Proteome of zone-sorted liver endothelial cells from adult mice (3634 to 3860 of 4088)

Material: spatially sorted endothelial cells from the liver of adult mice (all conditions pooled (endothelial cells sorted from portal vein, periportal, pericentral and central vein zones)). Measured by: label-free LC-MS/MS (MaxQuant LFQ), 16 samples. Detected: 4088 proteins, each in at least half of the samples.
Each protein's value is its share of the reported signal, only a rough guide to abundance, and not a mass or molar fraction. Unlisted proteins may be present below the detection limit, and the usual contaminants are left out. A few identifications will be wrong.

gene	protein name	amount (ppm)	seen in
Pdcd11	Protein RRP5 homolog	8.5	14/16
Rps6kc1	Ribosomal protein S6 kinase delta-1	8.5	15/16
Spg7	Mitochondrial inner membrane m-AAA protease component paraplegin	8.5	14/16
Guk1	Guanylate kinase	8.5	15/16
Wdr33	pre-mRNA 3' end processing protein WDR33	8.5	15/16
Atp5if1	ATPase inhibitor, mitochondrial	8.5	14/16
Gne	Bifunctional UDP-N-acetylglucosamine 2-epimerase/N-acetylmannosamine kinase	8.5	14/16
Ube2h	Ubiquitin-conjugating enzyme E2 H	8.5	15/16
Fez2	Fasciculation and elongation protein zeta-2	8.5	13/16
Pdcl	Phosducin-like protein	8.4	16/16
Ggt5	Glutathione hydrolase 5 proenzyme	8.4	15/16
Mlec	Malectin	8.4	14/16
Tapbpl	Tapasin-related protein	8.4	14/16
Crygn	Gamma-crystallin N	8.4	16/16
Med23	Mediator of RNA polymerase II transcription subunit 23	8.4	16/16
Mmgt1	ER membrane protein complex subunit 5	8.4	11/16
Lrp5	Low-density lipoprotein receptor-related protein 5	8.3	12/16
Wdr18	WD repeat-containing protein 18	8.3	16/16
Dennd5b	DENN domain-containing protein 5B	8.3	16/16
Aox1	Aldehyde oxidase 1	8.3	14/16
Arid4a	AT-rich interactive domain-containing protein 4A	8.3	15/16
Uckl1	Uridine-cytidine kinase-like 1	8.3	11/16
Csnk1g3/Csnk1g2	Casein kinase I isoform gamma-3	8.3	16/16
Acad11	Acyl-CoA dehydrogenase family member 11	8.3	14/16
Nrp2	Neuropilin-2	8.3	15/16
Tsc22d4	TSC22 domain family protein 4	8.3	14/16
Kyat1	Kynurenine--oxoglutarate transaminase 1	8.2	13/16
Als2	Alsin	8.2	10/16
Irf9	Interferon regulatory factor 9	8.2	12/16
Abcc1	Multidrug resistance-associated protein 1	8.2	15/16
Myo1b	Unconventional myosin-Ib	8.2	14/16
Cln6	Ceroid-lipofuscinosis, neuronal 6	8.2	12/16
Pard3b	Partitioning defective 3 homolog B	8.2	12/16
Ppil1	Peptidyl-prolyl cis-trans isomerase-like 1	8.2	13/16
Tnrc6b	Trinucleotide repeat-containing gene 6B protein	8.2	11/16
Mtx2	Metaxin-2	8.1	16/16
Mettl3	N(6)-adenosine-methyltransferase catalytic subunit METTL3	8.1	13/16
Ndufb7	NADH dehydrogenase [ubiquinone] 1 beta subcomplex subunit 7	8.1	15/16
Nol9	Polynucleotide 5'-hydroxyl-kinase NOL9	8.1	15/16
Pggt1b	Geranylgeranyl transferase type-1 subunit beta	8.1	8/16
Sult1a1	Sulfotransferase 1A1	8.1	12/16
Pkd2	Polycystin-2	8.1	11/16
Asrgl1	Isoaspartyl peptidase/L-asparaginase	8.1	15/16
Golt1b	Vesicle transport protein GOT1B	8.1	12/16
Vrk3	Serine/threonine-protein kinase VRK3	8.1	16/16
Dnajb4	DnaJ homolog subfamily B member 4	8.1	15/16
Chmp1b1	Charged multivesicular body protein 1B1	8.1	16/16
Hvcn1	Voltage-gated hydrogen channel 1	8.1	12/16
Fga	Fibrinogen alpha chain	8	15/16
Ext2	Exostosin-2	8	12/16
Igfbp4	Insulin-like growth factor-binding protein 4	8	16/16
Eif2b1	Translation initiation factor eIF2B subunit alpha	8	13/16
Apoa1	Apolipoprotein A-I	8	15/16
Mrps27	Small ribosomal subunit protein mS27	8	14/16
Dctn6	Dynactin subunit 6	8	14/16
Tbcc	Tubulin-specific chaperone C	8	14/16
Fbxo6	F-box only protein 6	8	16/16
Mthfr	Methylenetetrahydrofolate reductase (NADPH)	8	12/16
Psen2/Psen1	Presenilin-2	8	15/16
Cyth3	Cytohesin-3	7.9	14/16
Bok	Bcl-2-related ovarian killer protein	7.9	11/16
Notch1	Neurogenic locus notch homolog protein 1	7.9	12/16
Erlin1	Erlin-1	7.9	16/16
Sumf2	Inactive C-alpha-formylglycine-generating enzyme 2	7.9	15/16
Wiz	Protein Wiz	7.9	16/16
Golga1	Golgin subfamily A member 1	7.8	11/16
Pikfyve	1-phosphatidylinositol 3-phosphate 5-kinase	7.8	13/16
Saal1	Protein SAAL1	7.8	12/16
Spryd7	SPRY domain-containing protein 7	7.8	13/16
Agrn	Agrin	7.8	13/16
Tbc1d24	TBC1 domain family member 24	7.8	13/16
Itih1	Inter-alpha-trypsin inhibitor heavy chain H1	7.8	14/16
Klf13	Krueppel-like factor 13	7.8	12/16
Arhgap12	Rho GTPase-activating protein 12	7.8	13/16
Denr	Density-regulated protein	7.7	16/16
Agpat3	1-acyl-sn-glycerol-3-phosphate acyltransferase gamma	7.7	15/16
Bccip	BRCA2 and CDKN1A-interacting protein	7.7	14/16
Tsr1	Pre-rRNA-processing protein TSR1 homolog	7.7	15/16
Mcrs1	Microspherule protein 1	7.7	12/16
Htatip2	Protein HTATIP2	7.7	12/16
Ubap2	Ubiquitin-associated protein 2	7.6	14/16
Ssu72	RNA polymerase II subunit A C-terminal domain phosphatase SSU72	7.6	16/16
Aldh3b1	Aldehyde dehydrogenase family 3 member B1	7.6	15/16
Akr1e2	1,5-anhydro-D-fructose reductase	7.6	13/16
Hpx	Hemopexin	7.6	16/16
Pals1	Protein PALS1	7.6	12/16
Acsl3	Fatty acid CoA ligase Acsl3	7.6	14/16
Naaa	N-acylethanolamine-hydrolyzing acid amidase	7.6	16/16
Far1	Fatty acyl-CoA reductase 1	7.6	14/16
Exosc6	Exosome complex component MTR3	7.6	13/16
Gucy1b1	Guanylate cyclase soluble subunit beta-1	7.5	14/16
Myh11	Myosin-11	7.5	9/16
Slc33a1	Acetyl-coenzyme A transporter 1	7.5	16/16
Ndufs5	NADH dehydrogenase [ubiquinone] iron-sulfur protein 5	7.5	15/16
Dcun1d1	DCN1-like protein 1	7.5	12/16
H2ax	Histone H2AX	7.5	16/16
Endog	Endonuclease G, mitochondrial	7.5	16/16
Ubr3	E3 ubiquitin-protein ligase UBR3	7.5	11/16
Mical1	[F-actin]-monooxygenase MICAL1	7.5	14/16
Acot7	Cytosolic acyl coenzyme A thioester hydrolase	7.5	16/16
Bgn	Biglycan	7.5	13/16
Ampd2	AMP deaminase 2	7.5	15/16
Xxylt1	Xyloside xylosyltransferase 1	7.4	16/16
Xaf1	XIAP-associated factor 1	7.4	12/16
Ndufa11	NADH dehydrogenase [ubiquinone] 1 alpha subcomplex subunit 11	7.4	9/16
Aftph	Aftiphilin	7.4	16/16
Dnttip2	Deoxynucleotidyltransferase terminal-interacting protein 2	7.4	15/16
Med16	Mediator of RNA polymerase II transcription subunit 16	7.3	16/16
Foxo1	Forkhead box protein O1	7.3	13/16
Mau2	MAU2 chromatid cohesion factor homolog	7.3	15/16
Ptcd3	Small ribosomal subunit protein mS39	7.3	16/16
Ctdsp1	Carboxy-terminal domain RNA polymerase II polypeptide A small phosphatase 1	7.3	16/16
Gpihbp1	Glycosylphosphatidylinositol-anchored high density lipoprotein-binding protein 1	7.2	15/16
Ankrd27	Ankyrin repeat domain-containing protein 27	7.2	16/16
Ints12	Integrator complex subunit 12	7.2	11/16
Trim14	Tripartite motif-containing protein 14	7.2	15/16
Tox4	TOX high mobility group box family member 4	7.2	16/16
Lclat1	Lysocardiolipin acyltransferase 1	7.2	11/16
Hdac5	Histone deacetylase 5	7.2	14/16
Zbtb7a	Zinc finger and BTB domain-containing protein 7A	7.2	11/16
Fig4	Polyphosphoinositide phosphatase	7.2	13/16
Ralbp1	RalA-binding protein 1	7.2	12/16
Ppp2r5b	Serine/threonine-protein phosphatase 2A 56 kDa regulatory subunit beta isoform	7.2	12/16
Rrp9	U3 small nucleolar RNA-interacting protein 2	7.1	16/16
Mfsd10	Major facilitator superfamily domain-containing protein 10	7.1	15/16
Stard4	StAR-related lipid transfer protein 4	7.1	14/16
Men1	Menin	7.1	13/16
Tmem209	Transmembrane protein 209	7.1	16/16
Tasor	Protein TASOR	7.1	16/16
Sfswap	Splicing factor, suppressor of white-apricot homolog	7.1	12/16
Dpagt1	UDP-N-acetylglucosamine--dolichyl-phosphate N-acetylglucosaminephosphotransferase	7.1	13/16
Prkra	Interferon-inducible double-stranded RNA-dependent protein kinase activator A	7.1	13/16
Sec61b	Protein transport protein Sec61 subunit beta	7.1	15/16
Gas7	Growth arrest-specific protein 7	7.1	14/16
Sp110	Sp110 nuclear body protein	7.1	11/16
Hspbp1	Hsp70-binding protein 1	7.1	15/16
Prex1	Phosphatidylinositol 3,4,5-trisphosphate-dependent Rac exchanger 1 protein	7	12/16
Lcp2	Lymphocyte cytosolic protein 2	7	12/16
Cox6a1	Cytochrome c oxidase subunit 6A1, mitochondrial	7	11/16
Col18a1	Collagen alpha-1(XVIII) chain	7	10/16
Mettl14	N(6)-adenosine-methyltransferase non-catalytic subunit METTL14	7	13/16
Rap2c	Ras-related protein Rap-2c	7	13/16
Cisd1	CDGSH iron-sulfur domain-containing protein 1	7	15/16
Shroom4	Protein Shroom4	7	11/16
Exosc8	Exosome complex component RRP43	7	15/16
Uqcr10	Cytochrome b-c1 complex subunit 9	7	11/16
Slc16a1	Monocarboxylate transporter 1	7	16/16
Tab1	TGF-beta-activated kinase 1 and MAP3K7-binding protein 1	7	15/16
Frmd4a	FERM domain-containing protein 4A	7	14/16
Map4k3	Mitogen-activated protein kinase kinase kinase kinase 3	7	16/16
Gpr89	Golgi pH regulator	6.9	16/16
Igfals	Insulin-like growth factor-binding protein complex acid labile subunit	6.9	15/16
Maoa	Amine oxidase [flavin-containing] A	6.9	14/16
Itih4	Inter alpha-trypsin inhibitor, heavy chain 4	6.9	12/16
Stk39	STE20/SPS1-related proline-alanine-rich protein kinase	6.9	9/16
Eloc	Elongin-C	6.9	11/16
Macrod1	ADP-ribose glycohydrolase MACROD1	6.8	13/16
Cav2	Caveolin-2	6.8	11/16
Hace1	E3 ubiquitin-protein ligase HACE1	6.8	14/16
Slc12a6	Solute carrier family 12 member 6	6.7	10/16
Wipi2	WD repeat domain phosphoinositide-interacting protein 2	6.7	14/16
Ndufb5	NADH dehydrogenase [ubiquinone] 1 beta subcomplex subunit 5, mitochondrial	6.7	11/16
Alg12	Dol-P-Man:Man(7)GlcNAc(2)-PP-Dol alpha-1,6-mannosyltransferase	6.7	14/16
Adam15	Disintegrin and metalloproteinase domain-containing protein 15	6.7	16/16
Mtss2	Protein MTSS 2	6.7	16/16
Ksr1	Kinase suppressor of Ras 1	6.7	13/16
Nfatc1	Nuclear factor of activated T-cells, cytoplasmic 1	6.7	13/16
Rab29	Ras-related protein Rab-7L1	6.6	14/16
Tbc1d10a	TBC1 domain family member 10A	6.6	12/16
Vamp2	Vesicle-associated membrane protein 2	6.6	10/16
Chmp6	Charged multivesicular body protein 6	6.6	15/16
Gtf2h4	General transcription factor IIH subunit 4	6.5	12/16
Ctso	Cathepsin O	6.5	13/16
Mvb12a	Multivesicular body subunit 12A	6.5	9/16
Suox	Sulfite oxidase, mitochondrial	6.5	11/16
Mpc2	Mitochondrial pyruvate carrier 2	6.5	14/16
Cracr2b	EF-hand calcium-binding domain-containing protein 4A	6.5	11/16
Alg9	Alpha-1,2-mannosyltransferase ALG9	6.5	10/16
Irak3	Interleukin-1 receptor-associated kinase 3	6.5	13/16
Sap30bp	SAP30-binding protein	6.5	15/16
Ldlrap1	Low density lipoprotein receptor adapter protein 1	6.5	13/16
Cdk2/Cdk3	Cyclin-dependent kinase 2	6.4	14/16
Brat1	Integrator complex assembly factor BRAT1	6.4	11/16
Gpatch1	G patch domain-containing protein 1	6.4	16/16
Tmf1	TATA element modulatory factor	6.4	13/16
Smc6	Structural maintenance of chromosomes protein 6	6.4	13/16
Mef2a	Myocyte-specific enhancer factor 2A	6.4	14/16
Hdac2	Histone deacetylase 2	6.4	16/16
Cd82	CD82 antigen	6.4	13/16
Lcmt1	Leucine carboxyl methyltransferase 1	6.4	16/16
Edem3	ER degradation-enhancing alpha-mannosidase-like protein 3	6.4	16/16
Tiam1	Rho guanine nucleotide exchange factor TIAM1	6.4	10/16
Cnnm3	Metal transporter CNNM3	6.4	14/16
Dcxr	L-xylulose reductase	6.4	14/16
Cirbp	Cold-inducible RNA-binding protein	6.3	13/16
Hsd17b8	(3R)-3-hydroxyacyl-CoA dehydrogenase	6.3	16/16
Numbl	Numb-like protein	6.3	12/16
Wls	Protein wntless homolog	6.3	10/16
Scaf1	Splicing factor, arginine/serine-rich 19	6.3	15/16
Nid2	Nidogen-2	6.3	11/16
Eya3	Protein phosphatase EYA3	6.3	16/16
Crybg3	Beta/gamma crystallin domain-containing protein 3	6.3	13/16
Atp6v0c	V-type proton ATPase 16 kDa proteolipid subunit c	6.3	11/16
Commd7	COMM domain-containing protein 7	6.2	12/16
Stk16	Serine/threonine-protein kinase 16	6.2	16/16
Casp2	Caspase-2	6.2	15/16
Cnot10	CCR4-NOT transcription complex subunit 10	6.2	10/16
Itih3	Inter-alpha-trypsin inhibitor heavy chain H3	6.2	12/16
Cadm3	Cell adhesion molecule 3	6.2	14/16
Gabpb1	GA-binding protein subunit beta-1	6.2	12/16
Rars2	Probable arginine--tRNA ligase, mitochondrial	6.2	15/16
Tha1	L-threonine aldolase	6.1	12/16
Pcyox1l	Prenylcysteine oxidase 1-like	6.1	12/16
Nt5dc1	5'-nucleotidase domain-containing protein 1	6.1	16/16
Ankmy2	Ankyrin repeat and MYND domain-containing protein 2	6.1	13/16
Qsox1	Sulfhydryl oxidase 1	6.1	11/16
Znf800	Zinc finger protein 800	6.1	12/16
Pi4k2a	Phosphatidylinositol 4-kinase type 2-alpha	6.1	16/16
Eif4e2	Eukaryotic translation initiation factor 4E type 2	6.1	12/16
Mocs1	Molybdenum cofactor biosynthesis protein 1	6.1	14/16
Sptb	Spectrin beta chain, erythrocytic	6.1	16/16
Yipf6	Protein YIPF6	6	11/16
Kctd10	BTB/POZ domain-containing adapter for CUL3-mediated RhoA degradation protein 3	6	12/16
Dhrs3	Short-chain dehydrogenase/reductase 3	6	15/16
Nudt12	NAD-capped RNA hydrolase NUDT12	6	11/16
Tmem256	Transmembrane protein 256	6	9/16
Alg1	Chitobiosyldiphosphodolichol beta-mannosyltransferase	5.9	12/16